## Protein abundance in DMSO-treated human PANC-1 pancreatic cancer cells [1-538 of 8609]

PANC-1 is a widely used cell line derived from a human pancreatic ductal adenocarcinoma that carries an activating KRAS mutation. These cells were cultured and exposed only to the DMSO vehicle, serving as the untreated reference for a study of prolonged RAS inhibition. Whole-cell lysates were digested and measured by label-free data-independent mass spectrometry.

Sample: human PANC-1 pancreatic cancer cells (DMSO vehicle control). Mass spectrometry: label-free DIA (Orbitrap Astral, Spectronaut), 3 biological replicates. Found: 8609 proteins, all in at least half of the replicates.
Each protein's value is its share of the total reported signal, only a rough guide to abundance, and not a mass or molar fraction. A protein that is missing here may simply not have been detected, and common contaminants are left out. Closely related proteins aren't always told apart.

ACTB: 2.2%; EEF1A1: 2%; VIM: 1.5%; H2BC14: 1.2%; H4C1: 1%; PPIA: 0.71%; ENO1: 0.68%; GAPDH: 0.64%; KRT8: 0.64%; PFN1: 0.6%; LDHA: 0.56%.
PKM: 0.54%; H3C1/H3C15: 0.53%; CFL1: 0.52%; YWHAZ: 0.52%; H2AC11/H2AC7/H2AC20/…: 0.52%; TUBA1B: 0.51%; ALDOA: 0.47%; RPS27A: 0.43%; YWHAB: 0.42%; H1-5: 0.4%; HSP90AB1: 0.38%.
HSPA1A/HSPA1B: 0.37%; TUBB: 0.36%; HSPA8: 0.34%; PRDX1: 0.32%; RAN: 0.32%; ACTN1: 0.31%; LDHB: 0.3%; HNRNPA2B1: 0.3%; H1-4: 0.29%; ANXA2: 0.29%; EEF2: 0.28%.
HSP90AA1: 0.27%; TMSB10: 0.27%; NME2: 0.27%; S100A11: 0.27%; PTMA: 0.27%; LMNA: 0.27%; ACTN4: 0.26%; RPLP2: 0.26%; KRT18: 0.25%; HSPD1: 0.24%; YWHAE: 0.23%.
TRAP1: 0.23%; LGALS1: 0.23%; ACTA2: 0.23%; PGAM1: 0.22%; EIF5A: 0.22%; NPM1: 0.21%; TUBB4B: 0.21%; NCL: 0.21%; HNRNPC: 0.2%; EEF1B2: 0.2%; AHNAK: 0.2%.
PGK1: 0.2%; CLIC1: 0.2%; ALDOC: 0.2%; RDX: 0.19%; MDH2: 0.19%; EIF4A1: 0.18%; HNRNPK: 0.18%; ENO2: 0.17%; PRDX6: 0.16%; HSPB1: 0.16%; YWHAQ: 0.16%.
VCP: 0.15%; RPL7A: 0.15%; GSTP1: 0.15%; NAP1L1: 0.15%; HNRNPA1: 0.15%; RPL7: 0.15%; EEF1D: 0.15%; SARS2: 0.15%; TUBB2A: 0.15%; FBL: 0.14%; RPLP0: 0.14%.
HMGA1: 0.14%; KRT19: 0.14%; HSPE1: 0.14%; PRDX3: 0.14%; MT2A: 0.14%; RPSA: 0.14%; CEP72: 0.14%; YBX1: 0.13%; FAU: 0.13%; RPL27A: 0.13%; CTTN: 0.13%.
PTBP1: 0.13%; TMSB4X: 0.13%; HSPA9: 0.13%; DSTN: 0.13%; HMGB1: 0.13%; RPS2: 0.13%; RPS12: 0.13%; ANXA5: 0.13%; PPA1: 0.13%; RPS19: 0.12%; EEF1G: 0.12%.
RPL12: 0.12%; PRKDC: 0.12%; S100A10: 0.12%; AHCY: 0.12%; RPL22: 0.12%; PPIB: 0.12%; RPL4: 0.12%; PARK7: 0.12%; GPI: 0.12%; HSPA5: 0.12%; CAP1: 0.11%.
VCL: 0.11%; YWHAG: 0.11%; CANX: 0.11%; PDIA3: 0.11%; GLRX3: 0.11%; FASN: 0.11%; TXN: 0.11%; CALR: 0.11%; RPS16: 0.11%; PABPC1: 0.11%; CCT2: 0.11%.
RAB1B: 0.11%; COTL1: 0.11%; CCT5: 0.11%; RPS4X: 0.11%; ECH1: 0.11%; RPS11: 0.11%; RPS3A: 0.11%; CYCS: 0.1%; STIP1: 0.1%; RPL31: 0.1%; RTN4: 0.1%.
SET: 0.1%; CCT8: 0.1%; P4HB: 0.1%; XRCC5: 0.1%; HNRNPU: 0.1%; EZR: 0.1%; PTGES3: 0.1%; CALM1/CALM2/CALM3: 0.1%; RNH1: 0.1%; ARF1: 0.1%; PSAP: 0.1%.
RPS18: 0.1%; U2AF2: 0.1%; RPL10A: 0.1%; PCBP2: 0.099%; TCP1: 0.098%; RPS14: 0.098%; MYH9: 0.098%; UGDH: 0.098%; ATP5F1B: 0.097%; SLC25A5: 0.096%; STMN1: 0.096%.
RPS8: 0.096%; RPL18: 0.096%; RPL26: 0.096%; RANBP1: 0.094%; RACK1: 0.094%; SH3BGRL3: 0.094%; RPS9: 0.094%; DDX39B: 0.093%; DHX9: 0.093%; TPI1: 0.093%; ATIC: 0.093%.
HMGN1: 0.092%; RPS25: 0.092%; SSB: 0.092%; RPL5: 0.092%; PA2G4: 0.092%; UBE2V1: 0.092%; RPL15: 0.092%; RUVBL2: 0.091%; PCBP1: 0.091%; PSMC4: 0.09%; HNRNPD: 0.09%.
RPS7: 0.089%; RPL30: 0.088%; CTSD: 0.087%; RPS3: 0.087%; G6PD: 0.087%; BANF1: 0.086%; HNRNPDL: 0.086%; MYH11: 0.085%; KPNB1: 0.085%; HSPA4: 0.085%; FSCN1: 0.084%.
MDH1: 0.084%; MYL6: 0.083%; LXN: 0.083%; PDIA6: 0.082%; RPS13: 0.082%; RPL14: 0.082%; S100A6: 0.081%; ARHGDIA: 0.081%; ATP5F1A: 0.081%; CS: 0.081%; TAGLN2: 0.08%.
RPS20: 0.08%; C1QBP: 0.08%; DDX5: 0.08%; SERBP1: 0.08%; XRCC6: 0.079%; RPL36: 0.078%; SRSF3: 0.078%; RPL23A: 0.078%; CALU: 0.078%; EIF3J: 0.078%; RAB7A: 0.078%.
NME1: 0.078%; LCOR: 0.078%; ANP32A: 0.078%; RPL6: 0.078%; VDAC2: 0.077%; TIMM50: 0.077%; RPS5: 0.077%; RPS15A: 0.077%; UBE2I: 0.077%; GSTO1: 0.077%; UBA1: 0.076%.
EFTUD2: 0.076%; PRMT5: 0.075%; AKAP12: 0.075%; NUDC: 0.075%; CTPS1: 0.075%; TPM3: 0.074%; RPL9: 0.074%; RPL28: 0.074%; MYH10: 0.073%; HSP90B1: 0.073%; PRPS1: 0.073%.
RPL13A: 0.073%; S100A4: 0.073%; EIF2S2: 0.073%; SRSF1: 0.073%; DDX21: 0.073%; HNRNPH1: 0.072%; HSD17B10: 0.072%; TXNDC17: 0.071%; CNBP: 0.071%; PEBP1: 0.071%; BOLA2: 0.071%.
RPL3: 0.07%; OAT: 0.07%; HSPH1: 0.07%; SYNCRIP: 0.07%; JPT1: 0.07%; MYL12B/MYL12A: 0.07%; PYGB: 0.07%; CACYBP: 0.069%; H2BC20P/H2BC19P: 0.069%; RPL17: 0.069%; RPL27: 0.069%.
CCT7: 0.069%; AGR2: 0.069%; FKBP1A: 0.069%; RPS21: 0.068%; NAP1L4: 0.068%; FLNA: 0.068%; RUVBL1: 0.068%; CCT6A: 0.068%; EIF3K: 0.068%; HNRNPL: 0.067%; SEPTIN9: 0.067%.
RPL8: 0.067%; PTMS: 0.067%; KHDRBS1: 0.067%; FABP5: 0.066%; EIF3C: 0.066%; ZYX: 0.066%; RHOA: 0.066%; HNRNPF: 0.065%; PCNA: 0.065%; HNRNPA3: 0.065%; CD44: 0.065%.
HMGB3: 0.065%; DARS1: 0.064%; RAC1: 0.064%; SEC61A1: 0.064%; RPS6: 0.063%; PRDX5: 0.063%; RBM3: 0.063%; NONO: 0.063%; PAFAH1B2: 0.063%; CLTC: 0.063%; TUFM: 0.062%.
TBCA: 0.062%; PAICS: 0.061%; RBMX: 0.061%; CCT3: 0.061%; LRPPRC: 0.061%; OLA1: 0.061%; SMS: 0.06%; GANAB: 0.06%; ACAT1: 0.06%; SRI: 0.06%; HDGF: 0.06%.
RPL13: 0.06%; MSN: 0.06%; SUPT16H: 0.06%; GMPS: 0.06%; PHB1: 0.06%; U2SURP: 0.059%; CCT4: 0.059%; RAP1B: 0.059%; RPS28: 0.059%; PSMD2: 0.059%; CARS1: 0.058%.
CSE1L: 0.058%; IMPDH2: 0.058%; HMGN2: 0.058%; AK2: 0.058%; PGD: 0.058%; PDIA4: 0.058%; H2AZ1/H2AZ2: 0.057%; NASP: 0.057%; EIF3E: 0.057%; DDX50: 0.057%; LMNB1: 0.057%.
TARS1: 0.057%; GLO1: 0.057%; EPRS1: 0.057%; EIF4B: 0.056%; ILF2: 0.056%; SEPTIN7: 0.056%; RPL11: 0.056%; ILF3: 0.055%; SQSTM1: 0.055%; TALDO1: 0.055%; EIF3B: 0.055%.
PSMC1: 0.055%; PFKP: 0.055%; PRKCSH: 0.054%; ELOB: 0.054%; PPP4R4: 0.054%; ANXA1: 0.054%; VDAC1: 0.054%; CAPZA1: 0.054%; RPL23: 0.054%; DNAJA1: 0.054%; ALYREF: 0.054%.
PRPS2: 0.054%; EIF4G1: 0.054%; PSMC2: 0.054%; FLNB: 0.054%; CNDP2: 0.054%; UAP1: 0.054%; SRSF2: 0.054%; TPM4: 0.054%; RPL18A: 0.054%; WDR1: 0.053%; CDK1: 0.053%.
EIF2S1: 0.053%; ITGB1: 0.053%; PLEC: 0.053%; CRIP1: 0.053%; APEX1: 0.053%; NSFL1C: 0.052%; TPT1: 0.052%; HNRNPR: 0.052%; RPL29: 0.052%; GDI2: 0.052%; CAPZB: 0.052%.
RPL38: 0.051%; FUS: 0.051%; TGM2: 0.051%; GART: 0.051%; ECHS1: 0.051%; CAPN2: 0.051%; HEXB: 0.051%; EIF3F: 0.051%; GRHPR: 0.051%; MTHFD1: 0.051%; MAPRE1: 0.051%.
SLIRP: 0.051%; COPA: 0.051%; EIF4H: 0.05%; GARS1: 0.05%; PLP2: 0.05%; SRRM2: 0.05%; MAGOHB: 0.05%; IPO7: 0.05%; PDLIM1: 0.05%; RPL19: 0.05%; RAB11A: 0.05%.
EEF1A2: 0.049%; ACTR3: 0.049%; PAK2: 0.049%; SNRPD2: 0.049%; SFN: 0.049%; CTSB: 0.049%; RPN1: 0.049%; LRRC59: 0.049%; IDH2: 0.049%; EIF3I: 0.049%; NOLC1: 0.049%.
MARS1: 0.049%; EIF2S3: 0.048%; MACROH2A1: 0.048%; UBE2N: 0.048%; TXNDC5: 0.048%; NES: 0.048%; HMGB2: 0.048%; TUBB6: 0.048%; MCM3: 0.048%; ANP32B: 0.048%; AHNAK2: 0.047%.
DBN1: 0.047%; ENSEMBL: 0.047%; DDX17: 0.047%; DDX1: 0.047%; CAVIN1: 0.047%; RARS1: 0.047%; EIF6: 0.047%; SF3B2: 0.046%; VARS1: 0.046%; GLUD1: 0.046%; SND1: 0.046%.
SRM: 0.046%; PFN2: 0.046%; CAPNS1: 0.046%; YWHAH: 0.046%; USP14: 0.046%; SKP1: 0.046%; NACA: 0.046%; RPL24: 0.045%; CDC37: 0.045%; RRN3: 0.045%; PFDN2: 0.045%.
PYGM: 0.045%; SF3B1: 0.045%; CORO1C: 0.045%; EIF4G2: 0.045%; HADHB: 0.044%; SUMO3: 0.044%; ARF4: 0.044%; TXNDC12: 0.044%; CAPRIN1: 0.044%; SAR1B: 0.044%; FH: 0.043%.
CORO1B: 0.043%; MTPN: 0.043%; RPL34: 0.043%; PPP2R1A: 0.043%; RPL32: 0.043%; UBE2L3: 0.043%; HADHA: 0.043%; GSPT1: 0.043%; ITGAE: 0.043%; EIF3H: 0.043%; FKBP4: 0.043%.
DDB1: 0.042%; PSMD7: 0.042%; EIF3D: 0.042%; SNRPA1: 0.042%; CTBP2: 0.042%; FEN1: 0.042%; TLN1: 0.042%; RPS27: 0.042%; EIF3G: 0.042%; NPEPPS: 0.042%; CDV3: 0.042%.
TUBA1C: 0.042%; HINT1: 0.042%; PRMT1: 0.041%; BTF3: 0.041%; DUT: 0.041%; PABPC4: 0.041%; PDCD6IP: 0.041%; RAD23B: 0.041%; ERP29: 0.041%; DYNLL1: 0.041%; ST13: 0.041%.
UBE2M: 0.04%; SRSF6: 0.04%; PSME2: 0.04%; HNRNPM: 0.04%; ARCN1: 0.04%; HYOU1: 0.04%; MCM2: 0.04%; MESD: 0.04%; SHMT2: 0.04%; SRSF7: 0.04%; SEPTIN11: 0.04%.
UBA2: 0.039%; PFKL: 0.039%; UBE2D2: 0.039%; PPP1CA: 0.039%; PSMA1: 0.039%; ESD: 0.039%; TACC3: 0.039%; SNRPA: 0.039%; TCEA1: 0.039%; MCTS1: 0.039%; GSN: 0.039%.
SERPINB6: 0.039%; RAD23A: 0.039%; PSMD4: 0.038%; TRIM28: 0.038%; RPS26: 0.038%; TPD52L2: 0.038%; RBBP7: 0.038%; GATB: 0.038%; AIFM1: 0.038%; PHB2: 0.038%; PXN: 0.038%.
JPT2: 0.038%; CLTCL1: 0.038%; IQGAP1: 0.038%; DNAJB1: 0.038%; SRRT: 0.037%; U2AF1: 0.037%; FHL2: 0.037%; PSMD13: 0.037%; FXR1: 0.037%; S100A13: 0.037%; EIF3L: 0.037%.
KPNA2: 0.037%; CLIC4: 0.037%; SLC25A3: 0.037%; ARRB1: 0.037%; RPS10: 0.037%; DEK: 0.037%; RPLP1: 0.037%; RPS17: 0.037%; TNPO1: 0.037%; HNRNPUL2: 0.037%; CSRP1: 0.037%.
PRPF19: 0.037%; CLP1: 0.037%; STRAP: 0.037%; MIF: 0.036%; EIF3A: 0.036%; TFG: 0.036%; SARNP: 0.036%; LTA4H: 0.036%; ETF1: 0.036%; UPP1: 0.036%.

The most abundant proteins are cytoskeletal and housekeeping proteins such as actin, elongation factor 1-alpha, histones and glycolytic enzymes (enolase, GAPDH, lactate dehydrogenase, pyruvate kinase). Vimentin ranks near the top alongside keratins 8 and 18, consistent with the mixed epithelial and mesenchymal character of this line.